Mus musculus Cysteine and glycine-rich protein 2 (Csrp2)

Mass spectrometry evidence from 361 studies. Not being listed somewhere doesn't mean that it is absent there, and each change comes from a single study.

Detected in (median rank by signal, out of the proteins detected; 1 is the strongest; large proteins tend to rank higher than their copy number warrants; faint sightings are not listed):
- superior mesenteric artery: #47 of 2400 (1 study)
- middle cerebral artery: #52 of 1100 (1 study)
- aortic root: #94 of 2400 (1 study)
- aorta: #110 of 2800 (6 studies, 14 to 140)
- pancreatic ductal adenocarcinoma xenograft (Homo sapiens with Mus musculus): #110 of 2800 (1 study)
- small mesenteric artery: #70 of 1100 (1 study)
- thoracic aorta: #160 of 4400 (2 studies, 78 to 230)
- circle of Willis: #200 of 4000 (1 study)
- aortic arch: #150 of 1700 (3 studies, 75 to 190)
- posterior presomitic mesoderm: #520 of 7400 (1 study)
- cardiac outflow tract: #500 of 6200 (1 study)
- anterior presomitic mesoderm: #610 of 7500 (1 study)
- cortical astrocytes: #590 of 6500 (1 study)
- somites: #700 of 7500 (1 study)
- tenocytes: #640 of 6200 (1 study)
- podocytes: #630 of 5500 (2 studies, 470 to 780)
- subcutaneous adipose tissue: #810 of 8700 (1 study)
- pancreatic cancer organoids: #680 of 5100 (1 study)
- cardiac endothelial cells: #460 of 2100 (1 study)
- MPC3 cells: #510 of 2500 (1 study)
- pancreatic cancer cells: #860 of 7100 (1 study)
- TtT/GF cells: #460 of 2000 (1 study)
- glomeruli: #1100 of 9700 (1 study)
- kidney glomerulus: #1100 of 8800 (1 study)
- carotid artery: #190 of 300 (1 study)
- kidney cortex: #470 of 1700 (1 study)
- cortical thymic epithelial cells: #660 of 2900 (1 study)
- kidney tubules: #950 of 6100 (2 studies, 660 to 1200)
- right atrium: #950 of 5500 (2 studies, 500 to 1400)
- glomerulus: #840 of 4200 (5 studies, 670 to 2500)
- C2C12 myotubes: #800 of 3700 (4 studies, 250 to 3200)
- Hepa 1-6 cells: #1100 of 6100 (2 studies, 640 to 1500)
- granulosa cells: #780 of 3200 (1 study)
- iKras PDAC cells: #1000 of 5100 (1 study)
- calvarial osteoblasts: #1000 of 4800 (1 study)
- C2C12 cells: #1100 of 6100 (2 studies, 810 to 1500)
- CGR8 cells: #1200 of 6000 (1 study)
- kidney: #1100 of 5100 (23 studies, middle half 820 to 1600)
- pluripotent stem cells: #1300 of 7000 (1 study)
- lung fibroblasts: #1300 of 7100 (1 study)
- bEnd.3 cells: #1100 of 5300 (2 studies, 830 to 1400)
- stomach: #1400 of 7700 (3 studies, 1200 to 2200)
- renal proximal tubule cells: #710 of 2000 (1 study)
- pancreatic epithelial cells: #1200 of 5400 (1 study)
- colon crypt stem cells: #640 of 1600 (1 study)
- pulmonary artery smooth muscle cells: #760 of 2200 (1 study)
- head: #1300 of 5800 (1 study)
- left atrium: #1200 of 5300 (2 studies, 870 to 1600)
- colon absorptive progenitor cells: #690 of 1600 (1 study)
- embryonic stem cells: #1200 of 5000 (25 studies, middle half 1100 to 1600)
- embryonic fibroblasts: #1300 of 5000 (25 studies, middle half 830 to 1900)
- pericytes: #1300 of 5000 (1 study)
- embryo head: #1700 of 7400 (1 study)
- NIH-3T3 cells: #1300 of 4600 (8 studies, middle half 740 to 1800)
- alveolar type 2 cells: #1200 of 3700 (1 study)
- reprogrammed hepatocytes: #1200 of 3800 (1 study)
- peripheral nerve: #1100 of 2900 (1 study)
- fibroblasts: #1600 of 6400 (2 studies, 810 to 2400)
- visceral adipose tissue: #1600 of 6400 (2 studies, 710 to 2600)
- colon (Mus musculus with Citrobacter rodentium): #1400 of 4700 (1 study)
- cultured microglia: #1800 of 7000 (1 study)
- gastruloids: #1500 of 5000 (1 study)
- large intestine: #1800 of 7300 (1 study)
- AML12 cells: #1400 of 4100 (3 studies, 530 to 2100)
- sciatic nerve: #1700 of 6400 (5 studies, 900 to 2700)
- mesangial cells: #1300 of 3500 (1 study)
- ovary: #1800 of 6900 (2 studies, 1700 to 2000)
- liver endothelial cells: #1400 of 4100 (1 study)
- skin: #1700 of 5500 (2 studies, 540 to 2800)
- hepatoma cells: #2100 of 8600 (1 study)
- CLU177 cells: #1500 of 4100 (1 study)
- C2C12 myoblasts: #980 of 1700 (1 study)
- neocortex: #1700 of 5100 (1 study)
- cecum: #1600 of 4200 (1 study)
- tendon: #1500 of 3600 (1 study)
- kidney (Mus musculus with Mouse kidney parvovirus): #1100 of 2100 (1 study)
- spleen: #2000 of 7000 (10 studies, middle half 1600 to 2200)
- neuroblastoma tumor: #2300 of 8200 (2 studies, 1300 to 3200)
- pancreas: #2200 of 7400 (2 studies, 1000 to 3400)
- gastric epithelial cells: #1700 of 4400 (1 study)
- intestinal organoids: #1700 of 4600 (3 studies, 1600 to 4000)
- liver sinusoidal endothelial cells: #2100 of 6500 (1 study)
- neural stem cells: #2000 of 6000 (2 studies, 1700 to 2400)
- retinal progenitor cells: #1800 of 4700 (1 study)
- brain endothelial cells: #1700 of 4300 (5 studies, 890 to 1900)
- right ventricle: #1800 of 4900 (2 studies, 1500 to 2200)
- RIL-175 cells: #1200 of 1900 (1 study)
- skin fibroblasts: #2100 of 5400 (1 study)
- blastocyst: #1900 of 4400 (3 studies, 1100 to 3700)
- mIMCD-3 cells: #2100 of 5100 (2 studies, 1200 to 2900)
- heart left ventricle: #2000 of 4700 (2 studies, 770 to 3200)
- colon: #1800 of 3700 (8 studies, middle half 1600 to 2000)
- intestine: #2600 of 7600 (3 studies, 2500 to 3000)
- diaphragm: #2300 of 6100 (1 study)
- neural progenitor cells: #2100 of 4600 (2 studies, 1600 to 2500)
- GT1-7 cells: #2000 of 4200 (1 study)
- embryonic cerebral cortex: #2400 of 6200 (2 studies, 1600 to 3200)
- MEF cells: #2200 of 5100 (1 study)
- full-grown oocytes: #1800 of 3200 (2 studies, 1500 to 2000)
- heart: #2100 of 4400 (21 studies, middle half 1600 to 2500)
- retina: #2100 of 4500 (3 studies, 1300 to 4500)
- forepaw: #1900 of 3500 (1 study)
- colon epithelial cells: #2700 of 6800 (3 studies, 2400 to 3000)
- intestinal epithelial cells: #2700 of 7300 (1 study)
- lung tumor: #2300 of 5000 (2 studies, 1000 to 3500)
- microglia: #3000 of 8300 (2 studies, 2600 to 3300)
- gonadal adipose tissue: #2600 of 6400 (1 study)
- brown adipose tissue: #2400 of 5300 (6 studies, 630 to 4100)
- muscle-tendon junction: #1900 of 3400 (1 study)
- skeletal muscle: #2300 of 4900 (2 studies, 1800 to 2800)
- B cells: #2900 of 7500 (1 study)
- MH22a cells: #2700 of 6300 (1 study)
- lung: #2600 of 5800 (17 studies, middle half 1500 to 3000)
- left ventricle: #2500 of 5100 (2 studies, 1300 to 3700)
- Paneth cells: #2300 of 4600 (1 study)
- Neuro-2a cells: #3000 of 7200 (2 studies, 2800 to 3200)
- oocytes: #1800 of 2700 (2 studies, 950 to 2700)
- embryo: #2600 of 5400 (2 studies, 1800 to 3400)
- primary myoblasts: #2600 of 5000 (2 studies, 2100 to 3000)
- small intestine: #2900 of 6000 (2 studies, 2200 to 3600)
- thymus: #3400 of 7900 (2 studies, 3000 to 3800)
- bone marrow pro/pre-B cells: #2500 of 4200 (1 study)
- glomerular endothelial cells: #2500 of 4000 (1 study)
- Paneth cells (Mus musculus with Salmonella enterica): #2600 of 4600 (1 study)
- astrocytes: #3200 of 6800 (2 studies, 2400 to 4100)
- Pfa1 cells: #2600 of 4100 (1 study)
- bone marrow monocytes: #2600 of 4100 (1 study)
- liver: #3200 of 5900 (40 studies, middle half 2500 to 3800)
- cortical neurons: #3300 of 6000 (5 studies, 1800 to 4500)
- colon epithelium (Mus musculus with Citrobacter rodentium): #3300 of 6300 (1 study)
- midbrain: #3000 of 5100 (1 study)
- bone marrow inflammatory monocytes: #3500 of 6700 (1 study)
- proximal colon: #3300 of 5900 (1 study)
- dorsal root ganglion: #3800 of 7900 (3 studies, 2500 to 3900)
- small intestine epithelium: #3000 of 4900 (1 study)
- E0771 cells: #3400 of 6000 (1 study)
- subcutaneous white adipose tissue: #3700 of 7100 (2 studies, 2900 to 4600)
- cortical cultures (Mus musculus with Human alphaherpesvirus 1): #2800 of 4100 (1 study)
- B16 cells: #3300 of 5600 (1 study)
- cortical neurons (Mus musculus with West Nile virus): #3100 of 4800 (1 study)
- epididymal white adipose tissue: #3300 of 5500 (4 studies, 2600 to 4400)
- hepatocytes: #3300 of 5300 (2 studies, 2600 to 3900)
- distal colon: #3500 of 6000 (1 study)
- bone marrow-derived macrophages: #3900 of 7000 (2 studies, 3000 to 4800)
- blood progenitor cells: #4200 of 8300 (1 study)
- spinal cord stem cell cultures: #4100 of 7700 (1 study)
- forebrain: #4100 of 7600 (1 study)
- ML-1 cells: #4000 of 7000 (1 study)
- blood myeloid cells: #3800 of 6000 (1 study)
- striatum: #4400 of 7700 (2 studies, 3100 to 5600)
- cardiomyocytes: #3800 of 5800 (2 studies)
- pancreatic islets: #4300 of 7000 (2 studies, 2800 to 5900)
- CD8+ T cells: #4600 of 7700 (2 studies, 3800 to 5400)
- ileum: #4200 of 6100 (1 study)
- primary neurons: #5100 of 9200 (1 study)
- brain: #5200 of 9200 (2 studies, 4000 to 6400)
- T cells: #5200 of 7400 (1 study)

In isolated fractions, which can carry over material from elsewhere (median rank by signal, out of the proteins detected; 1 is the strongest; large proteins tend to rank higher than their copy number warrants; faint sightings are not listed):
- embryonic stem cells, nuclear extract: #250 of 2700 (1 study)
- stem cells, chromatin: #350 of 4300 (1 study)
- embryonic stem cells, nucleus: #480 of 4900 (2 studies, 420 to 540)
- C2C12 cells, cytoplasm: #590 of 6900 (1 study)
- kidney, nuclear extract: #630 of 7200 (1 study)
- C2C12 cells, nucleus: #680 of 5800 (1 study)
- MC38 cells, culture medium: #380 of 1800 (1 study)
- pancreas, extracellular matrix-enriched fraction: #360 of 1200 (1 study)
- 9091 pancreatic cancer cells, culture medium: #620 of 2700 (1 study)
- epiblast stem cells, chromatin: #780 of 4000 (1 study)
- iKras PDAC cells, OOPS organic phase: #660 of 2600 (1 study)
- embryonic stem cells, chromatin: #1200 of 7900 (1 study)
- frontal cortex, synaptosomes: #830 of 3000 (1 study)
- GT1-7 cells, mitochondria: #920 of 3400 (1 study)
- brain microvessels, microvascular fragments: #1900 of 9100 (1 study)
- heart left ventricle, soluble fraction: #1600 of 5500 (1 study)
- mesothelial cells, membranes: #1800 of 6000 (1 study)

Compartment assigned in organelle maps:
- actin-binding proteins (UniProt gives nucleus): cortical neurons, primary neurons

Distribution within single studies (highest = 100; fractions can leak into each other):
- podocytes 100, mesangial cells 42, glomerular endothelial cells 12
- kidney 100, liver 17, brain 4
- cultured microglia 100, microglia 24
- kidney 100, liver 38, brain 22
- kidney 100, spleen 31, large intestine 27, heart 27, down to bone marrow 6
- sciatic nerve 100, dorsal root ganglion 36, dorsal spinal cord 18, paw skin 12
- fractions of neural stem cells: cytosol 100, whole 67, nucleus 29
- septum 100, tectum 49, striatum 46, cerebellum 44, down to frontal cortex 36

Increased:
- secreted proteins in concentrated culture supernatant of mouse 9091 pancreatic cancer cells; trametinib plus nintedanib (7 days) vs untreated: 1.7× (n=3)
- B cells purified from lymph nodes of adult C57BL/6 mice; anti-IgM (40 h) vs naive: 8.2× (n=3)
- B cells purified from lymph nodes of adult C57BL/6 mice; anti-IgM + anti-CD40 (40 h) vs naive: 4.8× (n=3)
- B cells purified from lymph nodes of adult C57BL/6 mice; anti-IgM + anti-CD40 + IL-4 (40 h) vs naive: 3.1× (n=3)
- B cells purified from lymph nodes of adult C57BL/6 mice; anti-IgM + IL-4 (40 h) vs naive: 3.9× (n=3)
- brown adipose tissue of adult male C57BL/6J mice; diet-induced obesity (high-fat diet) vs normal chow control: 1.9× (n=6)
- mouse C2C12 myoblast cells; Psme3 siRNA vs control luciferase siRNA: 1.6× (n=2)
- C2C12 mouse myoblast cells; Zbed6 knockout vs wild type: 1.8×
- primary CD4+ T cells from mice transduced with an empty vector; CD3/CD28 activation for 48 h vs non-stimulated, empty vector: 1.8× (n=4)
- duodenum of adult MCPT5Cre x ST2f/f mast cell ST2 conditional knockout mice; Hpb infection (day 14) vs naive, in mast cell ST2 cKO mice: 1.9× (n=4)
- mouse embryonic stem cells (E14TG2a) differentiated towards epiblast-like cells; 24 h of epiblast-like cell induction vs untreated: 1.6× (n=4)
- mouse E14Tg2a embryonic stem cells; serum/LIF steady state vs 2iL ground state: 2.4× (n=3)
- mouse E14Tg2a embryonic stem cells; epiblast-like stem cells (72 h) vs 2iL ground state: 2.1× (n=3)
- mouse E14Tg2a embryonic stem cells; 2iL to serum/LIF for 1 day vs 2iL: 1.9× (n=3)
- mouse E14Tg2a embryonic stem cells; 2iL to serum/LIF for 3 days vs 2iL: 1.5× (n=3); this study has 3 more such comparisons
- mouse EPP2 pancreatic cancer cells with doxycycline-induced Cas9; Ctu1 knockout vs control, both DMSO: 1.5× (n=5)
- mouse EPP2 pancreatic cancer cells with doxycycline-induced Cas9; Elp3 knockout vs control, both DMSO: 1.8× (n=5)
- mouse EPP2 pancreatic cancer cells with doxycycline-induced Cas9; 50 nM rapamycin (40 h) vs DMSO in control cells: 1.7× (n=5)
- mouse EPP2 pancreatic cancer cells with doxycycline-induced Cas9; Elp3 knockout vs control, both with 50 nM rapamycin: 1.7× (n=5); this study has 2 more such comparisons
- hearts of 26-day-old Bud23 fl/fl mice; Bud23 knockout (Mck-Cre) vs Cre-negative littermate control: 1.9× (n=3)
- heart tissue of mice; heterozygous Chchd10 mutant knock-in vs wild type: 1.5× (n=4)
- heart tissue of mice; Barth syndrome model vs wild type, both given solvent: 9× (n=3)
- hearts of mice; AAV wild-type Rbm20 vs PBS, in wild-type mice: 2× (n=4)
- inguinal white adipose tissue of adult male C57BL/6J mice; high-fat diet-induced obesity vs chow-fed control: 2× (n=5)
- kidney of C57BL/6J mice; 4 weeks vs 1 week of age: 2.1× (n=10)
- liver of male C57BL/6 mice; CCl4 vs olive oil control: 2× (n=3)
- livers of adult female mice after 24 h fasting; hepatocyte Tsc1 knockout with RagA GTP vs wild type: 1.7× (n=4)
- liver of mice; advanced NASH (fibrotic) vs normal: 2.4× (n=8)
- liver of mice; long-acting glucagon analogue vs vehicle, chow diet: 1.7× (n=4)
- liver of mice; partial hepatectomy vs control: 1.9× (n=7)
- liver of mice; high-fat diet vs normal chow diet: 2.1× (n=8)
- lung of adult C57BL/6J mice; bleomycin (21 days) vs PBS, in wild type: 1.8× (n=3)
- mouse MBEC4 brain microvascular endothelial cells; low arginine vs normal arginine medium, both with DMSO: 1.5× (n=3)
- mouse MBEC4 brain microvascular endothelial cells; low arginine vs normal arginine medium, both with GCN2iB: 1.5× (n=3)
- matrix vesicles isolated from extracellular matrix of MC3T3-E1 mouse osteoblast cultures; day 21 vs day 7 of osteogenic differentiation: 1.4× (n=3)
- neural stem cells differentiated in culture from mouse E14 embryonic stem cells; Mettl9 knockout vs wild type: 1.8× (n=3)
- oocytes isolated from mouse ovaries; postnatal day 15 vs day 10: quantified only in P15 (n=6)
- right ventricle of mice; Pkp2 conditional knockout vs control: 1.7× (n=5)
- sciatic nerve of C57BL/6J mice; 14-week-old vs 4-week-old females: 1.8× (n=3)
- sciatic nerve of 4-week-old female mice; spared nerve injury vs sham surgery, 14 days after: 1.7× (n=5)
- sciatic nerve of 4-week-old male mice; spared nerve injury vs sham surgery, 14 days after: 2× (n=6)
- in vitro polarised CD4+ T cells from spleen and lymph nodes of mice; HDAC1 knockout vs wild type, under classical Th2 polarisation: 1.4× (n=4)

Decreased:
- 3T3-L1 adipocytes differentiated in culture; Lactobacillus reuteri lysate vs untreated, day 8 of differentiation: 3.3× (n=4)
- aorta arch of adult male Ldlr-/- mice; high-fat diet vs normal chow diet: 1.9× (n=5)
- aorta segments of adult male Apoe-/- mice; angiotensin II infusion vs saline: 1.7× (n=48)
- aorta of Ldlr-deficient mice; high-fat diet vs regular chow diet, 6 months: 2.5× (n=4)
- primary B cells from mouse lymph nodes, activated in culture; rapamycin vs no rapamycin, both with anti-IgM + anti-CD40 + IL-4: 5.9× (n=3)
- CD19+ B cells sorted from lymph nodes of adult C57BL/6 mice; LPS and IL-4 (24 h) vs naive: 1.6× (n=3)
- splenic CD23+ B cells from mice, purified and stimulated in vitro; TLR9 ligand added vs none, in wild-type B cells stimulated with anti-IgM and anti-CD40: 2.4× (n=4)
- splenic CD23+ B cells from mice, purified and stimulated in vitro; TLR9 ligand added vs none, in Rock1 knockout B cells stimulated with anti-IgM and anti-CD40: 3× (n=4)
- single pre-implantation mouse embryos; FOXO inhibitor vs none, both under mTOR inhibitor for 5 days: 2.2× (n=4)
- single pre-implantation mouse embryos; FOXO inhibitor vs none, both with L-carnitine under mTOR inhibitor for 5 days: 2.1× (n=5)
- brain of C57BL/6J mice; 4 weeks vs 1 week of age: 2.1× (n=9)
- cultured Kras-driven mouse cancer cells (PMXS vector control line); 24 h starvation vs untreated: 1.4× (n=3)
- in vitro activated cytotoxic T lymphocytes from mouse, maintained in IL-2; Usp30 knockout vs wild type, IL-2 maintained: 2.6× (n=4)
- in vitro activated cytotoxic T lymphocytes from mouse, maintained in IL-2; Usp30 knockout vs wild type, both restimulated with anti-CD3 for 4.5 h: 2.6× (n=4)
- in vitro activated cytotoxic T lymphocytes from mouse, maintained in IL-2; Usp30 knockout vs wild type, both restimulated with anti-CD3 for 4.5 h plus cycloheximide: 2.8× (n=4)
- cultured dorsal root ganglion explants of adult wild-type mice; oxaliplatin (50 uM, 48 h) vs vehicle: 1.5× (n=4)
- cultured dorsal root ganglion explants of adult wild-type mice; oxaliplatin (25 uM, 48 h) vs vehicle: 1.7× (n=4)
- mouse embryonic fibroblasts and early iPSC colonies during reprogramming with Yamanaka factors; CYLD-deficient vs wild-type, day 4 of reprogramming: 1.8× (n=3)
- mouse embryonic stem cell-derived gastruloids; 72 h vs 0 h: 2.7× (n=3)
- mouse embryonic stem cell-derived gastruloids; 96 h vs 0 h: 2.2× (n=3)
- mouse embryonic stem cell-derived gastruloids; 120 h vs 0 h: 2× (n=3)
- mouse embryonic stem cell-derived gastruloids; 48 h vs 0 h: 1.7× (n=3)
- organic phase (non-RNA-bound) protein fraction (OOPS) of mouse iKras pancreatic ductal adenocarcinoma cells; Kras G12D induction (doxycycline 24 h) vs uninduced: 1.5× (n=8)
- mini-gut organoids grown from mouse Lgr5+ intestinal stem cells in Matrigel; differentiated enterocyte-like state (Wnt inhibition with IWP-2) vs crypt-like state (Wnt stimulation with CHIR99021): 5.4× (n=3)
- mini-gut organoids grown in Matrigel from mouse Lgr5+ intestinal stem cells; differentiated (Wnt inhibition, IWP-2) vs crypt-like (Wnt stimulation, CHIR99021): 5.4× (n=3)
- whole lenses of postnatal day 1 C57BL/6J mice vs whole lenses of embryonic day 15.5 C57BL/6J mice; postnatal day 1 vs embryonic day 15.5, wild type: 1.7× (n=3)
- mouse embryonic fibroblast (MEF) cells; osmotic stress (sucrose 450 mosm/L, 24 h) vs control medium, both mock transfected: 2.4× (n=5)
- mouse embryonic fibroblast (MEF) cells; osmotic stress (sucrose 450 mosm/L, 24 h) vs control medium, both Bpgm knockdown: 2.2× (n=5)
- CD11b-positive microglia isolated from cerebrum of mice; APP NL-G-F knock-in vs wild type, 12 months old: 2.8× (n=3)
- oocyte-like cells (mini-oocytes) induced in culture from mouse embryonic stem cells vs fully grown oocytes collected from ovaries of mice; 4F mini-oocytes (day 21) vs in vivo fully grown oocytes: quantified only in In vivo oocytes (n=3)
- oocyte-like cells (mini-oocytes) induced in culture from mouse embryonic stem cells vs fully grown oocytes collected from ovaries of mice; 8F mini-oocytes (day 21) vs in vivo fully grown oocytes: quantified only in In vivo oocytes (n=3)
- neocortex lysate of CD-1 mice; P0 vs E17: 1.6× (n=3)
- primary hepatocytes isolated from liver of adult male C57BL/6NTac mice and 2D-cultured vs liver of adult male C57BL/6NTac mice; 24 h 2D culture of primary hepatocytes vs whole liver: 1.7× (n=8)

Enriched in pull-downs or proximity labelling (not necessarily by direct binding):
- anti-GR ChIP pull-downs from mouse embryonic fibroblasts; anti-GR pull-down vs IgG pull-down, in wild-type cells: quantified only in wild-type GR (n=3)
- anti-FLAG pull-downs from mouse embryonic fibroblasts; HDAC1-FLAG pull-down vs control pull-down: 4.4× (n=4)
- streptavidin pull-downs from mouse N2a cells stably expressing myc-APEX2-CCNF; APEX2-CCNF biotinylation with biotin-phenol vs without biotin-phenol: quantified only in with biotin-phenol (n=3)

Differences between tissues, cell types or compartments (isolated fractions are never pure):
- Mus musculus; isolated brain endothelial cells vs full brain tissue: 27× higher (n=4)
- Mus musculus; cTECs vs mTECs: 1.4× higher (n=3)
- Mus musculus; dorsal spinal cord vs dorsal root ganglia: 2× lower (n=6)
- FACS-sorted cells from mouse embryonic stem cell-derived gastruloids; BFP-positive vs reporter-negative cells: 2.2× higher (n=3)
- FACS-sorted cells from mouse embryonic stem cell-derived gastruloids; RFP-positive vs reporter-negative cells: 1.9× higher (n=3)
- Mus musculus; kidney vs brain: 24× higher (n=2)
- Mus musculus; kidney vs brain: 4.5× higher (n=2)
- Mus musculus nuclear extract; kidney vs liver, ZT4: 19× higher (n=3)
- Mus musculus nuclear extract; kidney vs liver, ZT7: 15× higher (n=3)
- Mus musculus nuclear extract; kidney vs liver, ZT10: 7.4× higher (n=3)
- Mus musculus; Lgr5-high cells vs Lgr5-low cells: 2× higher (n=12)
- Mus musculus; liver vs brain: 1.7× higher (n=2)
- Mus musculus; mesangial cells vs endothelial cells: 3.6× higher (n=5)
- mouse neural stem cells; nucleus vs whole cell input: 2.3× lower (n=4)
- mouse neural stem cells; nucleus vs cytosol: 3.5× lower (n=4)
- Mus musculus; podocytes vs endothelial cells: 8.2× higher (n=5)